## Tmem184a (Transmembrane protein 184A) in Rattus norvegicus

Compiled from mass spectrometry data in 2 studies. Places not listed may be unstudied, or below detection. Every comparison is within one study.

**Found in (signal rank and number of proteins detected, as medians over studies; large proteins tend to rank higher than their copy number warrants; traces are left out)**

  skeletal muscle  no. 900 of 3400 (1 study)
  kidney  no. 2100 of 5100 (1 study)
  lung  no. 2200 of 5100 (1 study)
  testis  no. 2800 of 5600 (1 study)
  INS-1E cells  no. 5000 of 10000 (1 study)

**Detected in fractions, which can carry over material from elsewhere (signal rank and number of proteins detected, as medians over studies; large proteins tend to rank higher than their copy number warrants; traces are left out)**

  INS-1E cells, membranes  no. 2700 of 9300 (1 study)

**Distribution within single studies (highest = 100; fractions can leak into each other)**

  skeletal muscle 100, kidney 36, lung 30, testis 26
  fractions of INS-1E cells: membranes 100, whole 38, nucleus 18, cytoplasm 8

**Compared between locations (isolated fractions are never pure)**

  Rattus norvegicus INS-1E cells; cytoplasm vs total lysate: 7.6-fold lower (n=3)
  Rattus norvegicus INS-1E cells; membrane fraction vs total lysate: 2.2-fold higher (n=3)
  Rattus norvegicus INS-1E cells; nucleus vs total lysate: 2.1-fold lower (n=3)
  Rattus norvegicus; leg muscle vs kidney: 3.1-fold higher (n=4)